Cystathionine beta-synthase (CTHT_0022050), Chaetomium thermophilum

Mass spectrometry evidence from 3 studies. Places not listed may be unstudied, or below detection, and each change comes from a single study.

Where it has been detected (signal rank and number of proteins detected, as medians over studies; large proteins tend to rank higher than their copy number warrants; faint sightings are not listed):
- mycelium	no. 71 of 3700 (1 study)
- cultured cells	no. 200 of 5000 (1 study)

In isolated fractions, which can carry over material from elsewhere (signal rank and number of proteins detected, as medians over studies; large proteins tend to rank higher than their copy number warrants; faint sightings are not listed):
- cultured cells, high-molecular-weight SEC fractions	no. 400 of 3000 (1 study)